**Sus scrofa SSR4 (Translocon-associated protein subunit delta)**

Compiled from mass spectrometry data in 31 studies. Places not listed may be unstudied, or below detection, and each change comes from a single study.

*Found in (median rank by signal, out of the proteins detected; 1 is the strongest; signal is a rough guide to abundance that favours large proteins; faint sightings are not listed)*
• pancreas | no. 140 of 6500 (2 studies, 120 to 170)
• anterior pituitary cells | no. 530 of 6400 (1 study)
• artery | no. 320 of 2100 (1 study)
• pancreatic ductal organoids | no. 650 of 8300 (1 study)
• stomach fundus | no. 400 of 2400 (1 study)
• liver | no. 550 of 3700 (2 studies, 340 to 760)
• breast | no. 420 of 2200 (1 study)
• articular cartilage | no. 210 of 520 (1 study)
• pituitary gland | no. 800 of 6400 (1 study)
• distal colon | no. 580 of 3200 (1 study)
• IPEC-J2 cells (Sus scrofa with Salmonella enterica) | no. 530 of 2100 (1 study)
• jejunum (Sus scrofa domesticus with Porcine epidemic diarrhea virus) | no. 480 of 1300 (1 study)
• granulosa cells | no. 830 of 3700 (2 studies, 680 to 970)
• oocytes | no. 570 of 1700 (1 study)
• IPEC-J2 cells | no. 640 of 2000 (1 study)
• lung | no. 1000 of 4200 (2 studies, 800 to 1200)
• stomach pylorus | no. 850 of 3000 (1 study)
• jejunum | no. 580 of 1300 (1 study)
• airway leukocytes | no. 790 of 2400 (1 study)
• ileum | no. 920 of 3300 (1 study)
• jejunum | no. 960 of 3500 (1 study)
• cecum | no. 1000 of 3500 (1 study)
• peripheral blood mononuclear cells | no. 1000 of 2800 (1 study)
• duodenum | no. 1100 of 3500 (1 study)
• lung | no. 1300 of 4600 (1 study)
• endometrium | no. 1400 of 5100 (1 study)
• longissimus dorsi muscle | no. 1500 of 5100 (1 study)
• vocal fold | no. 950 of 1600 (1 study)
• glomerulus | no. 920 of 1400 (1 study)
• lung upper lobe | no. 1400 of 2900 (1 study)
• right atrium | no. 1900 of 5200 (1 study)
• lung lower lobe | no. 1500 of 3200 (1 study)
• skeletal muscle | no. 1500 of 3000 (1 study)
• kidney | no. 1600 of 3300 (1 study)
• heart | no. 1400 of 2400 (1 study)
• proximal colon | no. 1700 of 3500 (1 study)
• left atrium | no. 2500 of 5200 (1 study)
• right ventricle | no. 2600 of 5000 (1 study)
• heart left ventricle | no. 2300 of 3500 (1 study)
• left ventricle | no. 2800 of 5000 (1 study)
• cerebral cortex | no. 3000 of 4600 (1 study)
• caudate nucleus | no. 3500 of 5100 (1 study)

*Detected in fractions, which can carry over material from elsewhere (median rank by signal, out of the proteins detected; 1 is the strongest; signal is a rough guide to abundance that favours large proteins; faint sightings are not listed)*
• artery, decellularized extracellular matrix | no. 220 of 2400 (1 study)

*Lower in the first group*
• backfat of Ningxiang barrow pigs; 240 days vs 60 days of age: 1.5x (n=3)
• backfat of Ningxiang barrow pigs; 360 days vs 60 days of age: 1.3x (n=3)
• longissimus dorsi muscle of large-body Lijiang pigs; 6 months vs 0 months old, large-body Lijiang pigs: 1.7x (n=3)